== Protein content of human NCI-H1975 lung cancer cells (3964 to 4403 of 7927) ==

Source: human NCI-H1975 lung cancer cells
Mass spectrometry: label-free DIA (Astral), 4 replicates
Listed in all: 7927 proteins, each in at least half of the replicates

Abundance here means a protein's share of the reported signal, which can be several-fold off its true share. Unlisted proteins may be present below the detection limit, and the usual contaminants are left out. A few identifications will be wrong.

UNC13D (Protein unc-13 homolog D): 19 ppm; NOS1AP (Carboxyl-terminal PDZ ligand of neuronal nitric oxide synthase protein): 19 ppm; AURKB (Aurora kinase B): 19 ppm; JAK3 (Tyrosine-protein kinase JAK3): 19 ppm; CRYBG3 (Very large A-kinase anchor protein): 19 ppm; LYPLAL1 (Lysophospholipase-like protein 1): 19 ppm; RALYL (RNA-binding Raly-like protein): 19 ppm; SCAF8 (SR-related and CTD-associated factor 8): 19 ppm; THNSL1 (Threonine synthase-like 1): 18 ppm; PLEKHF1 (Pleckstrin homology domain-containing family F member 1): 18 ppm; NBN (Nibrin): 18 ppm; WIPI2 (WD repeat domain phosphoinositide-interacting protein 2): 18 ppm; GCC1 (GRIP and coiled-coil domain-containing protein 1): 18 ppm; CXorf38 (Uncharacterized protein CXorf38): 18 ppm; ZFAND6 (AN1-type zinc finger protein 6): 18 ppm; GLYR1 (Cytokine-like nuclear factor N-PAC): 18 ppm; RWDD4 (RWD domain-containing protein 4): 18 ppm; UBE2E2 (Ubiquitin-conjugating enzyme E2 E2): 18 ppm; QPCTL (Glutaminyl-peptide cyclotransferase-like protein): 18 ppm; MARS2 (Methionine--tRNA ligase, mitochondrial): 18 ppm; BAD (Bcl2-associated agonist of cell death): 18 ppm; MOB2 (MOB kinase activator 2): 18 ppm; CCNYL1 (Cyclin-Y-like protein 1): 18 ppm; NOA1 (Nitric oxide-associated protein 1): 18 ppm; DPH5 (Diphthine methyl ester synthase): 18 ppm.
NUDT16 (U8 snoRNA-decapping enzyme): 18 ppm; CDC42EP4 (Cdc42 effector protein 4): 18 ppm; WASH2P/WASH3P (WAS protein family homolog 2): 18 ppm; COL6A1 (Collagen alpha-1(VI) chain): 18 ppm; NFAT5 (Nuclear factor of activated T-cells 5): 18 ppm; CASP6 (Caspase-6): 18 ppm; HDGFL3 (Hepatoma-derived growth factor-related protein 3): 18 ppm; NT5C3B (7-methylguanosine phosphate-specific 5'-nucleotidase): 18 ppm; ITPR3 (Inositol 1,4,5-trisphosphate-gated calcium channel ITPR3): 18 ppm; CHUK (Inhibitor of nuclear factor kappa-B kinase subunit alpha): 18 ppm; PI4KB (Phosphatidylinositol 4-kinase beta): 18 ppm; TUBGCP3 (Gamma-tubulin complex component 3): 18 ppm; NEK6 (Serine/threonine-protein kinase Nek6): 18 ppm; UBAC1 (Ubiquitin-associated domain-containing protein 1): 18 ppm; MED17 (Mediator of RNA polymerase II transcription subunit 17): 18 ppm; VIRMA (Protein virilizer homolog): 18 ppm; SLC35A4 (SLC35A4 upstream open reading frame protein): 18 ppm; TLE4/TLE1 (Transducin-like enhancer protein 4): 18 ppm; MTFP1 (Mitochondrial fission process protein 1): 18 ppm; CTDP1 (RNA polymerase II subunit A C-terminal domain phosphatase): 18 ppm; COMMD1 (COMM domain-containing protein 1): 18 ppm; DHTKD1 (2-oxoadipate dehydrogenase complex component E1): 18 ppm; AARS2 (Alanine--tRNA ligase, mitochondrial): 18 ppm; CCDC137 (Coiled-coil domain-containing protein 137): 18 ppm; MTIF2 (Translation initiation factor IF-2, mitochondrial): 18 ppm.
RPAP1 (RNA polymerase II-associated protein 1): 18 ppm; PIK3C3 (Phosphatidylinositol 3-kinase catalytic subunit type 3): 18 ppm; EXOC6 (Exocyst complex component 6): 18 ppm; SH3BP4 (SH3 domain-binding protein 4): 18 ppm; RAB23 (Ras-related protein Rab-23): 18 ppm; NMRAL1 (NmrA-like family domain-containing protein 1): 18 ppm; ARL13B (ADP-ribosylation factor-like protein 13B): 18 ppm; SLC25A32 (Solute carrier family 25 member 32): 18 ppm; IAH1 (Isoamyl acetate-hydrolyzing esterase 1 homolog): 18 ppm; CCNY (Cyclin-Y): 18 ppm; CXADR (Coxsackievirus and adenovirus receptor): 18 ppm; GDF10 (Growth/differentiation factor 10): 18 ppm; SNF8 (Vacuolar-sorting protein SNF8): 18 ppm; LENG1 (Leukocyte receptor cluster member 1): 18 ppm; CCDC9 (Coiled-coil domain-containing protein 9): 18 ppm; QSOX2 (Sulfhydryl oxidase 2): 18 ppm; PIK3R2 (Phosphatidylinositol 3-kinase regulatory subunit beta): 18 ppm; SLC29A1 (Equilibrative nucleoside transporter 1): 18 ppm; EPN2 (Epsin-2): 18 ppm; CUSTOS (Protein CUSTOS): 18 ppm; TBC1D2 (TBC1 domain family member 2A): 18 ppm; FAM83D (Protein FAM83D): 18 ppm; NCOA6 (Nuclear receptor coactivator 6): 18 ppm; CBL (E3 ubiquitin-protein ligase CBL): 18 ppm; EFNA1 (Ephrin-A1): 18 ppm.
IRF2 (Interferon regulatory factor 2): 18 ppm; RCL1 (RNA 3'-terminal phosphate cyclase-like protein): 18 ppm; AFF4 (AF4/FMR2 family member 4): 18 ppm; CUX1 (Homeobox protein cut-like 1): 18 ppm; UCKL1 (Uridine-cytidine kinase-like 1): 18 ppm; OR1L8 (Olfactory receptor 1L8): 18 ppm; TOE1 (Target of EGR1 protein 1): 18 ppm; EMC3 (ER membrane protein complex subunit 3): 18 ppm; USE1 (Vesicle transport protein USE1): 18 ppm; CDC16 (Cell division cycle protein 16 homolog): 18 ppm; MTR (Methionine synthase): 18 ppm; SGF29 (SAGA-associated factor 29): 18 ppm; MYO9B (Unconventional myosin-IXb): 18 ppm; UFSP2 (Ufm1-specific protease 2): 18 ppm; CMIP (C-Maf-inducing protein): 18 ppm; USP34 (Ubiquitin carboxyl-terminal hydrolase 34): 18 ppm; MED18 (Mediator of RNA polymerase II transcription subunit 18): 18 ppm; PAK4 (Serine/threonine-protein kinase PAK 4): 18 ppm; GIT2 (ARF GTPase-activating protein GIT2): 18 ppm; WASHC3 (WASH complex subunit 3): 18 ppm; PTGR3 (Prostaglandin reductase 3): 18 ppm; YIPF2 (Protein YIPF2): 18 ppm; ERLEC1 (Endoplasmic reticulum lectin 1): 18 ppm; KHDC4 (KH homology domain-containing protein 4): 18 ppm; RCOR1 (REST corepressor 1): 18 ppm.
CCZ1B/CCZ1 (Vacuolar fusion protein CCZ1 homolog B): 18 ppm; URGCP (Up-regulator of cell proliferation): 18 ppm; RNF123 (E3 ubiquitin-protein ligase RNF123): 18 ppm; PRTFDC1 (Phosphoribosyltransferase domain-containing protein 1): 18 ppm; RRP8 (Ribosomal RNA-processing protein 8): 18 ppm; FNBP4 (Formin-binding protein 4): 18 ppm; RPUSD2 (Pseudouridylate synthase RPUSD2): 18 ppm; VPS72 (Vacuolar protein sorting-associated protein 72 homolog): 18 ppm; DDX28 (Probable ATP-dependent RNA helicase DDX28): 18 ppm; ARHGEF28 (Rho guanine nucleotide exchange factor 28): 18 ppm; DCAF1 (DDB1- and CUL4-associated factor 1): 18 ppm; FMNL2 (Formin-like protein 2): 18 ppm; WDR89 (WD repeat-containing protein 89): 18 ppm; TOLLIP (Toll-interacting protein): 18 ppm; RBIS (Ribosomal biogenesis factor): 17 ppm; PPFIA3 (Liprin-alpha-3): 17 ppm; GTPBP6 (Putative GTP-binding protein 6): 17 ppm; CARNMT1 (Carnosine N-methyltransferase): 17 ppm; ORC4 (Origin recognition complex subunit 4): 17 ppm; SYNPO (Synaptopodin): 17 ppm; CDYL (Chromodomain Y-like protein): 17 ppm; PLEKHF2 (Pleckstrin homology domain-containing family F member 2): 17 ppm; CDKAL1 (Threonylcarbamoyladenosine tRNA methylthiotransferase): 17 ppm; MED23 (Mediator of RNA polymerase II transcription subunit 23): 17 ppm; LOX (Protein-lysine 6-oxidase): 17 ppm.
CDK16 (Cyclin-dependent kinase 16): 17 ppm; TIMM22 (Mitochondrial import inner membrane translocase subunit Tim22): 17 ppm; FADS1 (Acyl-CoA (8-3)-desaturase): 17 ppm; KIF1C (Kinesin-like protein KIF1C): 17 ppm; DNMBP (Dynamin-binding protein): 17 ppm; PUM2 (Pumilio homolog 2): 17 ppm; MCRIP1 (Mapk-regulated corepressor-interacting protein 1): 17 ppm; ARHGAP12 (Rho GTPase-activating protein 12): 17 ppm; NTPCR (Cancer-related nucleoside-triphosphatase): 17 ppm; POGLUT1 (Protein O-glucosyltransferase 1): 17 ppm; ATG9A (Autophagy-related protein 9A): 17 ppm; MICAL2 ([F-actin]-monooxygenase MICAL2): 17 ppm; RAB5B (Ras-related protein Rab-5B): 17 ppm; PTDSS1 (Phosphatidylserine synthase 1): 17 ppm; RPL26L1 (Ribosomal protein uL24-like): 17 ppm; SNX17 (Sorting nexin-17): 17 ppm; PIK3CB (Phosphatidylinositol 4,5-bisphosphate 3-kinase catalytic subunit beta isoform): 17 ppm; WDR81 (WD repeat-containing protein 81): 17 ppm; ADD3 (Gamma-adducin): 17 ppm; SORBS3 (Vinexin): 17 ppm; POLR3B (DNA-directed RNA polymerase III subunit RPC2): 17 ppm; SLC7A6OS (Probable RNA polymerase II nuclear localization protein SLC7A6OS): 17 ppm; Q6ZSR9 (Uncharacterized protein FLJ45252): 17 ppm; NOL8 (Nucleolar protein 8): 17 ppm; DHX57 (Putative ATP-dependent RNA helicase DHX57): 17 ppm.
ELP4 (Elongator complex protein 4): 17 ppm; AHDC1 (Transcription factor Gibbin): 17 ppm; CHEK2 (Serine/threonine-protein kinase Chk2): 17 ppm; CDA (Cytidine deaminase): 17 ppm; TRIM5 (Tripartite motif-containing protein 5): 17 ppm; DMTN (Dematin): 17 ppm; SHROOM1 (Protein Shroom1): 17 ppm; SLC19A1 (Reduced folate transporter): 17 ppm; SAP30 (Histone deacetylase complex subunit SAP30): 17 ppm; CLN6 (Ceroid-lipofuscinosis neuronal protein 6): 17 ppm; RBM47 (RNA-binding protein 47): 17 ppm; KLHL4 (Kelch-like protein 4): 17 ppm; MLKL (Mixed lineage kinase domain-like protein): 17 ppm; POLR1F (DNA-directed RNA polymerase I subunit RPA43): 17 ppm; CACNA1E (Voltage-dependent R-type calcium channel subunit alpha-1E): 17 ppm; SETD3 (Actin-histidine N-methyltransferase): 17 ppm; DSN1 (Kinetochore-associated protein DSN1 homolog): 17 ppm; USP8 (Ubiquitin carboxyl-terminal hydrolase 8): 17 ppm; DMAC2L (ATP synthase subunit s, mitochondrial): 17 ppm; TMEM209 (Transmembrane protein 209): 17 ppm; MSMO1 (Methylsterol monooxygenase 1): 17 ppm; EFL1 (Elongation factor-like GTPase 1): 17 ppm; AMMECR1 (Nuclear protein AMMECR1): 17 ppm; PPP4R2 (Serine/threonine-protein phosphatase 4 regulatory subunit 2): 17 ppm; FOXP4 (Forkhead box protein P4): 17 ppm.
BIRC6 (Dual E2 ubiquitin-conjugating enzyme/E3 ubiquitin-protein ligase BIRC6): 17 ppm; IFT25 (Intraflagellar transport protein 25 homolog): 17 ppm; VPS13A (Intermembrane lipid transfer protein VPS13A): 17 ppm; ARFGEF1 (Brefeldin A-inhibited guanine nucleotide-exchange protein 1): 17 ppm; NRF1 (Nuclear respiratory factor 1): 17 ppm; MAU2 (MAU2 chromatid cohesion factor homolog): 17 ppm; C11orf54 (Ester hydrolase C11orf54): 17 ppm; LRRC57 (Leucine-rich repeat-containing protein 57): 17 ppm; POLE (DNA polymerase epsilon catalytic subunit A): 17 ppm; AAK1 (AP2-associated protein kinase 1): 17 ppm; MCUB (Calcium uniporter regulatory subunit MCUb, mitochondrial): 17 ppm; RALGAPB (Ral GTPase-activating protein subunit beta): 17 ppm; TSC22D2 (TSC22 domain family protein 2): 17 ppm; TOR4A (Torsin-4A): 17 ppm; PCBD2 (Pterin-4-alpha-carbinolamine dehydratase 2): 17 ppm; CRIM1 (Cysteine-rich motor neuron 1 protein): 17 ppm; NANP (N-acylneuraminate-9-phosphatase): 17 ppm; TDP2 (Tyrosyl-DNA phosphodiesterase 2): 17 ppm; SLC9A6 (Sodium/hydrogen exchanger 6): 17 ppm; MAEA (E3 ubiquitin-protein transferase MAEA): 17 ppm; POLR1G (DNA-directed RNA polymerase I subunit RPA34): 17 ppm; FILIP1 (Filamin-A-interacting protein 1): 17 ppm; KNOP1 (Lysine-rich nucleolar protein 1): 17 ppm; BOLA3 (BolA-like protein 3): 17 ppm; RNASEH2B (Ribonuclease H2 subunit B): 17 ppm.
OSBPL3 (Oxysterol-binding protein-related protein 3): 17 ppm; PHF23 (PHD finger protein 23): 17 ppm; SDSL (Serine dehydratase-like): 17 ppm; ELP6 (Elongator complex protein 6): 17 ppm; UTP25 (U3 small nucleolar RNA-associated protein 25 homolog): 17 ppm; CEBPB (CCAAT/enhancer-binding protein beta): 17 ppm; TAF5 (Transcription initiation factor TFIID subunit 5): 17 ppm; ATPAF1 (ATP synthase mitochondrial F1 complex assembly factor 1): 17 ppm; CDS2 (Phosphatidate cytidylyltransferase 2): 17 ppm; CEP170B (Centrosomal protein of 170 kDa protein B): 16 ppm; CHEK1 (Serine/threonine-protein kinase Chk1): 16 ppm; SSR3 (Translocon-associated protein subunit gamma): 16 ppm; ACAD8 (Isobutyryl-CoA dehydrogenase, mitochondrial): 16 ppm; PPP2R5A (Serine/threonine-protein phosphatase 2A 56 kDa regulatory subunit alpha isoform): 16 ppm; VANGL1 (Vang-like protein 1): 16 ppm; KNTC1 (Kinetochore-associated protein 1): 16 ppm; LAMTOR5 (Ragulator complex protein LAMTOR5): 16 ppm; ANO10 (Anoctamin-10): 16 ppm; VPS33B (Vacuolar protein sorting-associated protein 33B): 16 ppm; LAMTOR2 (Ragulator complex protein LAMTOR2): 16 ppm; PRMT7 (Protein arginine N-methyltransferase 7): 16 ppm; TCIRG1 (V-type proton ATPase 116 kDa subunit a 3): 16 ppm; THTPA (Thiamine-triphosphatase): 16 ppm; MYO5A (Unconventional myosin-Va): 16 ppm; MGAT1 (Alpha-1,3-mannosyl-glycoprotein 2-beta-N-acetylglucosaminyltransferase): 16 ppm.
KCTD3 (BTB/POZ domain-containing protein KCTD3): 16 ppm; PTPRF (Receptor-type tyrosine-protein phosphatase F): 16 ppm; ALG13 (UDP-N-acetylglucosamine transferase subunit ALG13): 16 ppm; SCAF1 (Splicing factor, arginine/serine-rich 19): 16 ppm; EIF2AK4 (eIF-2-alpha kinase GCN2): 16 ppm; RPP38 (Ribonuclease P protein subunit p38): 16 ppm; SNX18 (Sorting nexin-18): 16 ppm; ANAPC2 (Anaphase-promoting complex subunit 2): 16 ppm; MYADM (Myeloid-associated differentiation marker): 16 ppm; VTI1A (Vesicle transport through interaction with t-SNAREs homolog 1A): 16 ppm; SLU7 (Pre-mRNA-splicing factor SLU7): 16 ppm; OVCA2 (Esterase OVCA2): 16 ppm; GALC (Galactocerebrosidase): 16 ppm; MRPL42 (Large ribosomal subunit protein mL42): 16 ppm; CACTIN (Splicing factor Cactin): 16 ppm; UPF2 (Regulator of nonsense transcripts 2): 16 ppm; RNF126 (E3 ubiquitin-protein ligase RNF126): 16 ppm; GLE1 (mRNA export factor GLE1): 16 ppm; TLE1 (Transducin-like enhancer protein 1): 16 ppm; PSMG4 (Proteasome assembly chaperone 4): 16 ppm; OTUD4 (OTU domain-containing protein 4): 16 ppm; C1orf174 (UPF0688 protein C1orf174): 16 ppm; HSPA13 (Heat shock 70 kDa protein 13): 16 ppm; MLYCD (Malonyl-CoA decarboxylase, mitochondrial): 16 ppm; PXK (PX domain-containing protein kinase-like protein): 16 ppm.
MKLN1 (Muskelin): 16 ppm; ARL6IP4 (ADP-ribosylation factor-like protein 6-interacting protein 4): 16 ppm; RAD18 (E3 ubiquitin-protein ligase RAD18): 16 ppm; CAPN5 (Calpain-5): 16 ppm; L1RE1 (LINE-1 retrotransposable element ORF1 protein): 16 ppm; FAM241A (Uncharacterized protein FAM241A): 16 ppm; ASAP1 (Arf-GAP with SH3 domain, ANK repeat and PH domain-containing protein 1): 16 ppm; FOSL2 (Fos-related antigen 2): 16 ppm; MRPL35 (Large ribosomal subunit protein bL35m): 16 ppm; BTRC/FBXW11 (F-box/WD repeat-containing protein 1A): 16 ppm; NEK7 (Serine/threonine-protein kinase Nek7): 16 ppm; OPLAH (5-oxoprolinase): 16 ppm; RBM19 (Probable RNA-binding protein 19): 16 ppm; MICOS10 (MICOS complex subunit MIC10): 16 ppm; TAF10 (Transcription initiation factor TFIID subunit 10): 16 ppm; SKP2 (S-phase kinase-associated protein 2): 16 ppm; CPNE7 (Copine-7): 16 ppm; PPP6R2 (Serine/threonine-protein phosphatase 6 regulatory subunit 2): 16 ppm; ZNF830 (Zinc finger protein 830): 16 ppm; ZNF598 (E3 ubiquitin-protein ligase ZNF598): 16 ppm; PARP2 (Poly [ADP-ribose] polymerase 2): 16 ppm; MEAF6 (Chromatin modification-related protein MEAF6): 16 ppm; COG7 (Conserved oligomeric Golgi complex subunit 7): 16 ppm; SNX15 (Sorting nexin-15): 16 ppm; EHMT2 (Histone-lysine N-methyltransferase EHMT2): 16 ppm.
GAK (Cyclin-G-associated kinase): 16 ppm; YIF1B (Protein YIF1B): 16 ppm; VPS41 (Vacuolar protein sorting-associated protein 41 homolog): 16 ppm; ATAD3B (ATPase family AAA domain-containing protein 3B): 16 ppm; WDR35 (WD repeat-containing protein 35): 16 ppm; ZNF148 (Zinc finger protein 148): 16 ppm; TRIM32 (E3 ubiquitin-protein ligase TRIM32): 16 ppm; PTK2 (Focal adhesion kinase 1): 16 ppm; TPRG1L (Tumor protein p63-regulated gene 1-like protein): 16 ppm; CDCA5 (Sororin): 16 ppm; TSEN34 (tRNA-splicing endonuclease subunit Sen34): 16 ppm; ARMC9 (LisH domain-containing protein ARMC9): 16 ppm; ACSS2 (Acetyl-coenzyme A synthetase, cytoplasmic): 16 ppm; GPT2 (Alanine aminotransferase 2): 16 ppm; CTIF (CBP80/20-dependent translation initiation factor): 16 ppm; ABCB8 (Mitochondrial potassium channel ATP-binding subunit): 16 ppm; RCE1 (CAAX prenyl protease 2): 16 ppm; RNF185 (E3 ubiquitin-protein ligase RNF185): 16 ppm; FADS2 (Acyl-CoA 6-desaturase): 15 ppm; SMG6 (Telomerase-binding protein EST1A): 15 ppm; STX10 (Syntaxin-10): 15 ppm; PHLDA1 (Pleckstrin homology-like domain family A member 1): 15 ppm; CAMSAP2 (Calmodulin-regulated spectrin-associated protein 2): 15 ppm; PARP12 (Protein mono-ADP-ribosyltransferase PARP12): 15 ppm; MYD88 (Myeloid differentiation primary response protein MyD88): 15 ppm.
VPS18 (Vacuolar protein sorting-associated protein 18 homolog): 15 ppm; SLC20A1 (Sodium-dependent phosphate transporter 1): 15 ppm; KIF20B (Kinesin-like protein KIF20B): 15 ppm; SLC26A6 (Solute carrier family 26 member 6): 15 ppm; FKBP14 (Peptidyl-prolyl cis-trans isomerase FKBP14): 15 ppm; HMGN5 (High mobility group nucleosome-binding domain-containing protein 5): 15 ppm; ISCA1 (Iron-sulfur cluster assembly 1 homolog, mitochondrial): 15 ppm; HDHD3 (Haloacid dehalogenase-like hydrolase domain-containing protein 3): 15 ppm; CD46 (Membrane cofactor protein): 15 ppm; NUMBL (Numb-like protein): 15 ppm; FAM210A (Protein FAM210A): 15 ppm; ACP6 (Lysophosphatidic acid phosphatase type 6): 15 ppm; MTMR11 (Myotubularin-related protein 11): 15 ppm; TAF7 (Transcription initiation factor TFIID subunit 7): 15 ppm; MBNL2 (Muscleblind-like protein 2): 15 ppm; SMYD2 (N-lysine methyltransferase SMYD2): 15 ppm; XXYLT1 (Xyloside xylosyltransferase 1): 15 ppm; TMT1B (Thiol S-methyltransferase TMT1B): 15 ppm; MBD4 (Methyl-CpG-binding domain protein 4): 15 ppm; KCT2 (Keratinocyte-associated transmembrane protein 2): 15 ppm; METTL3 (N(6)-adenosine-methyltransferase catalytic subunit METTL3): 15 ppm; KIF3B (Kinesin-like protein KIF3B): 15 ppm; AXL (Tyrosine-protein kinase receptor UFO): 15 ppm; DPH1 (2-(3-amino-3-carboxypropyl)histidine synthase subunit 1): 15 ppm; YIPF1 (Protein YIPF1): 15 ppm.
MINPP1 (Multiple inositol polyphosphate phosphatase 1): 15 ppm; ARIH2 (E3 ubiquitin-protein ligase ARIH2): 15 ppm; KIRREL1 (Kin of IRRE-like protein 1): 15 ppm; SLC33A1 (Acetyl-coenzyme A transporter 1): 15 ppm; AGO2 (Protein argonaute-2): 15 ppm; METTL14 (N(6)-adenosine-methyltransferase non-catalytic subunit METTL14): 15 ppm; PPIL2 (RING-type E3 ubiquitin-protein ligase PPIL2): 15 ppm; MLLT11 (Protein AF1q): 15 ppm; MGME1 (Mitochondrial genome maintenance exonuclease 1): 15 ppm; PIEZO1 (Piezo-type mechanosensitive ion channel component 1): 15 ppm; GOLGA1 (Golgin subfamily A member 1): 15 ppm; TMEM106B (Transmembrane protein 106B): 15 ppm; CALHM2 (Calcium homeostasis modulator protein 2): 15 ppm; MPHOSPH8 (M-phase phosphoprotein 8): 15 ppm; FAM76A (Protein FAM76A): 15 ppm; B4GALT1 (Beta-1,4-galactosyltransferase 1): 15 ppm; EPS15 (Epidermal growth factor receptor substrate 15): 15 ppm; NFKB2 (Nuclear factor NF-kappa-B p100 subunit): 15 ppm; ATL2 (Atlastin-2): 15 ppm; CSNK1G3/CSNK1G1/CSNK1G2 (Casein kinase I isoform gamma-3): 15 ppm; EPG5 (Ectopic P granules protein 5 homolog): 15 ppm; INTS12 (Integrator complex subunit 12): 15 ppm; MLST8 (Target of rapamycin complex subunit LST8): 15 ppm; CEMIP2 (Cell surface hyaluronidase CEMIP2): 15 ppm; TLE3 (Transducin-like enhancer protein 3): 15 ppm.
UQCC1 (Ubiquinol-cytochrome c reductase complex assembly factor 1): 15 ppm; DNAJC21 (DnaJ homolog subfamily C member 21): 15 ppm; ADA (Adenosine deaminase): 15 ppm; ATE1 (Arginyl-tRNA--protein transferase 1): 15 ppm; SEC22A (Vesicle-trafficking protein SEC22a): 15 ppm; SNRNP27 (U4/U6.U5 small nuclear ribonucleoprotein 27 kDa protein): 15 ppm; ACTR8 (Actin-related protein 8): 15 ppm; ARK2N (Protein ARK2N): 15 ppm; SURF2 (Surfeit locus protein 2): 15 ppm; ETNK1 (Ethanolamine kinase 1): 15 ppm; HSCB (Iron-sulfur cluster co-chaperone protein HscB): 15 ppm; KIN (DNA/RNA-binding protein KIN17): 15 ppm; EP300 (Histone acetyltransferase p300): 15 ppm; YY1 (Transcriptional repressor protein YY1): 15 ppm; TP53I11 (Tumor protein p53-inducible protein 11): 15 ppm; ARL6IP6 (ADP-ribosylation factor-like protein 6-interacting protein 6): 15 ppm; EHMT1 (Histone-lysine N-methyltransferase EHMT1): 15 ppm; JAK1 (Tyrosine-protein kinase JAK1): 15 ppm; OTUD7B (OTU domain-containing protein 7B): 15 ppm; NKAP (NF-kappa-B-activating protein): 15 ppm; DNAJC30 (DnaJ homolog subfamily C member 30, mitochondrial): 15 ppm; DNAJB14 (DnaJ homolog subfamily B member 14): 15 ppm; PPL (Periplakin): 15 ppm; GJA1 (Gap junction alpha-1 protein): 15 ppm; UEVLD (Ubiquitin-conjugating enzyme E2 variant 3): 15 ppm.
STAT6 (Signal transducer and activator of transcription 6): 15 ppm; MOB3A (MOB kinase activator 3A): 15 ppm; TACSTD2 (Tumor-associated calcium signal transducer 2): 15 ppm; TBP/TBPL2 (TATA-box-binding protein): 15 ppm; AURKA (Aurora kinase A): 15 ppm; MTHFS (5-formyltetrahydrofolate cyclo-ligase): 15 ppm; RUNX1 (Runt-related transcription factor 1): 15 ppm; SMCHD1 (Structural maintenance of chromosomes flexible hinge domain-containing protein 1): 15 ppm; PCGF6 (Polycomb group RING finger protein 6): 15 ppm; ZCCHC8 (Zinc finger CCHC domain-containing protein 8): 15 ppm; KLC4 (Kinesin light chain 4): 15 ppm; GAN (Gigaxonin): 15 ppm; CAMK1 (Calcium/calmodulin-dependent protein kinase type 1): 15 ppm; SFXN4 (Sideroflexin-4): 15 ppm; MAPK9 (Mitogen-activated protein kinase 9): 15 ppm; CBX6 (Chromobox protein homolog 6): 15 ppm; SERINC1 (Serine incorporator 1): 15 ppm; RFX1 (MHC class II regulatory factor RFX1): 15 ppm; SMTN (Smoothelin): 15 ppm; CPS1 (Carbamoyl-phosphate synthase [ammonia], mitochondrial): 15 ppm; HMGCL (Hydroxymethylglutaryl-CoA lyase, mitochondrial): 15 ppm; PPM1B (Protein phosphatase 1B): 15 ppm; MMAB (Corrinoid adenosyltransferase MMAB): 15 ppm; NAAA (N-acylethanolamine-hydrolyzing acid amidase): 15 ppm; TPRKB (EKC/KEOPS complex subunit TPRKB): 15 ppm.
GABPB1 (GA-binding protein subunit beta-1): 15 ppm; RFTN1 (Raftlin): 15 ppm; SLC25A17 (Peroxisomal membrane protein PMP34): 15 ppm; MED14 (Mediator of RNA polymerase II transcription subunit 14): 15 ppm; BRD8 (Bromodomain-containing protein 8): 15 ppm; SDE2 (Splicing regulator SDE2): 15 ppm; ITGB4 (Integrin beta-4): 15 ppm; ATG3 (Ubiquitin-like-conjugating enzyme ATG3): 15 ppm; AGTRAP (Type-1 angiotensin II receptor-associated protein): 15 ppm; AGPAT5 (1-acyl-sn-glycerol-3-phosphate acyltransferase epsilon): 15 ppm; MASTL (Serine/threonine-protein kinase greatwall): 15 ppm; STK17A (Serine/threonine-protein kinase 17A): 15 ppm; NSD3 (Histone-lysine N-methyltransferase NSD3): 15 ppm; CAV2 (Caveolin-2): 15 ppm; CCDC59 (Thyroid transcription factor 1-associated protein 26): 15 ppm; RELL1 (RELT-like protein 1): 15 ppm; EEF2K (Eukaryotic elongation factor 2 kinase): 14 ppm; SP3 (Transcription factor Sp3): 14 ppm; CCDC167 (Coiled-coil domain-containing protein 167): 14 ppm; WRAP53 (Telomerase Cajal body protein 1): 14 ppm; SERPINB8 (Serpin B8): 14 ppm; ATG5 (Autophagy protein 5): 14 ppm; SLC12A4 (Solute carrier family 12 member 4): 14 ppm; SLC38A10 (Solute carrier family 38 member 10): 14 ppm; AKR1C4/AKR1C3/AKR1C2/… (Aldo-keto reductase family 1 member C4): 14 ppm.
STK3 (Serine/threonine-protein kinase 3): 14 ppm; ABRAXAS2 (BRISC complex subunit Abraxas 2): 14 ppm; TRRAP (Transformation/transcription domain-associated protein): 14 ppm; SLC38A2 (Sodium-coupled neutral amino acid symporter 2): 14 ppm; CTU1 (Cytoplasmic tRNA 2-thiolation protein 1): 14 ppm; TRAPPC11 (Trafficking protein particle complex subunit 11): 14 ppm; MAP4K5 (Mitogen-activated protein kinase kinase kinase kinase 5): 14 ppm; ARHGEF16 (Rho guanine nucleotide exchange factor 16): 14 ppm; GRB10 (Growth factor receptor-bound protein 10): 14 ppm; ZNFX1 (NFX1-type zinc finger-containing protein 1): 14 ppm; UBP1 (Upstream-binding protein 1): 14 ppm; UBIAD1 (UbiA prenyltransferase domain-containing protein 1): 14 ppm; ZC3H13 (Zinc finger CCCH domain-containing protein 13): 14 ppm; SLC25A35 (Solute carrier family 25 member 35): 14 ppm; NECTIN2 (Nectin-2): 14 ppm.